Proteins co-purifying with the FLAG-tagged Egr1 upstream ORF peptide in chemically potentiated mouse primary neurons

The short peptide encoded by an upstream open reading frame in the Egr1 mRNA leader was fused to a 3xFLAG tag and expressed in cultured mouse primary neurons. One hour after chemical long-term potentiation, the neurons were lightly cross-linked with formaldehyde and the peptide was pulled down with anti-FLAG. Chemical long-term potentiation uses forskolin, rolipram, bicuculline and 4-aminopyridine to raise cAMP signalling and network firing. Proteins captured with the peptide are compared with those from control anti-FLAG pull-downs done under the same stimulation.

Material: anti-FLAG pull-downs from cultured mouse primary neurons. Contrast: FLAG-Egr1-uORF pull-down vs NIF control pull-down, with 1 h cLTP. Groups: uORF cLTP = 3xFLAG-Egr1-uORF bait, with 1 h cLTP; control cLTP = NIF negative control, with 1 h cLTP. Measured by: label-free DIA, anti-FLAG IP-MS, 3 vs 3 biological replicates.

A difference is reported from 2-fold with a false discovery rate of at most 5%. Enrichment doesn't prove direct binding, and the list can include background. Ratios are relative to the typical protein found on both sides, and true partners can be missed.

Of 3430 proteins tested, 47 were enriched.

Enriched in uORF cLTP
- Acad11 Acyl-CoA dehydrogenase family member 11 [Q80XL6] — 25x, q=4e-05
- Acox1 Peroxisomal acyl-coenzyme A oxidase 1 [Q9R0H0] — 21x, q=7e-06
- Cat Catalase [P24270] — 17x, q=2e-05
- Hsd17b4 Peroxisomal multifunctional enzyme type 2 [P51660] — 11x, q=3e-05
- Crot Peroxisomal carnitine O-octanoyltransferase [Q9DC50] — 8.9x, q=0.002
- Mff Mitochondrial fission factor [Q6PCP5] — 6.8x, q=0.0004
- Agps Alkyldihydroxyacetonephosphate synthase, peroxisomal [Q8C0I1] — 6.4x, q=0.0005
- Acot8 Acyl-coenzyme A thioesterase 8 [P58137] — 6.2x, q=8e-05
- Pecr Peroxisomal trans-2-enoyl-CoA reductase [Q99MZ7] — 5.9x, q=0.003
- Acaa1a 3-ketoacyl-CoA thiolase A, peroxisomal [Q921H8] — 5.3x, q=0.0004
- Scp2 Sterol carrier protein 2 [P32020] — 5.1x, q=0.0004
- Amacr Alpha-methylacyl-CoA racemase [O09174] — 4.7x, q=0.002
- Klhl22 Kelch-like protein 22 [Q99JN2] — 4.6x, q=0.003
- Ptprz1 Receptor-type tyrosine-protein phosphatase zeta [B9EKR1] — 4.2x, q=0.004
- Lonp2 Lon protease homolog 2, peroxisomal [Q9DBN5] — 4.2x, q=0.02
- Ube3a Ubiquitin-protein ligase E3A [O08759] — 3.9x, q=0.002
- Rab27b Ras-related protein Rab-27B [Q99P58] — 3.6x, q=0.01
- Ubxn2b UBX domain-containing protein 2B [Q0KL01] — 3.4x, q=0.02
- Acbd5 Acyl-CoA-binding domain-containing protein 5 [Q5XG73] — 3.3x, q=0.002
- Eps15 Epidermal growth factor receptor substrate 15 [P42567] — 3x, q=0.01
- Wdr44 WD repeat-containing protein 44 [Q6NVE8] — 3x, q=0.002
- Cox6c Cytochrome c oxidase subunit 6C [Q9CPQ1] — 3x, q=0.03
- Niban2 Protein Niban 2 [Q8R1F1] — 2.7x, q=0.04
- Lclat1 Lysocardiolipin acyltransferase 1 [Q3UN02] — 2.7x, q=0.01
- Spag9 C-Jun-amino-terminal kinase-interacting protein 4 [Q58A65] — 2.6x, q=0.01
- Slc25a17 Peroxisomal membrane protein PMP34 [O70579] — 2.6x, q=0.004
- Epb41 Protein 4.1 [P48193] — 2.5x, q=0.008
- Iqgap1 Ras GTPase-activating-like protein IQGAP1 [Q9JKF1] — 2.5x, q=0.02
- Klhl9 Kelch-like protein 9 [Q6ZPT1] — 2.5x, q=0.008
- Senp7 Sentrin-specific protease 7 [Q8BUH8] — 2.4x, q=0.02
- Mtx2 Metaxin-2 [O88441] — 2.2x, q=0.04
- Zdhhc13 Palmitoyltransferase ZDHHC13 [Q9CWU2] — 2.2x, q=0.02
- Palld Palladin [Q9ET54] — 2.1x, q=0.04

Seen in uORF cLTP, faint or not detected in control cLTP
- Gnpat Dihydroxyacetone phosphate acyltransferase [P98192] — 3/3 replicates
- Klhdc10 Kelch domain-containing protein 10 [Q6PAR0] — 3/3 replicates
- Rnpc3 RNA-binding region-containing protein 3 [Q3UZ01] — 3/3 replicates
- Ppfibp2 Liprin-beta-2 [O35711] — 3/3 replicates
- Klhl13 Kelch-like protein 13 [Q80TF4] — 3/3 replicates
- Pla2g4c Cytosolic phospholipase A2 gamma [Q64GA5] — 3/3 replicates
- Acox3 Peroxisomal acyl-coenzyme A oxidase 3 [Q9EPL9] — 3/3 replicates
- Faf1 FAS-associated factor 1 [P54731] — 3/3 replicates
- Tysnd1 Peroxisomal leader peptide-processing protease [Q9DBA6] — 3/3 replicates
- Znf22 Zinc finger protein 22 [Q9ERU3] — 3/3 replicates
- Abcb1a ATP-dependent translocase ABCB1 [P21447] — 3/3 replicates
- Lig1 DNA ligase 1 [P37913] — 3/3 replicates
- Hacl1 2-hydroxyacyl-CoA lyase 1 [Q9QXE0] — 3/3 replicates
- Stag1 Cohesin subunit SA-1 [Q9D3E6] — 3/3 replicates

Peroxisomal proteins dominate the enriched set, among them beta-oxidation enzymes (Acox1, Acox3, Hsd17b4, Acaa1a, Amacr, Pecr), catalase, ether-lipid enzymes (Gnpat, Agps), and the peroxisomal processing proteases Tysnd1 and Lonp2. Several Kelch-repeat proteins (Klhl9, Klhl13, Klhl22, Klhdc10) also co-purify. The peptide was overexpressed and cross-linked, so intact peroxisome fragments may account for part of this enrichment.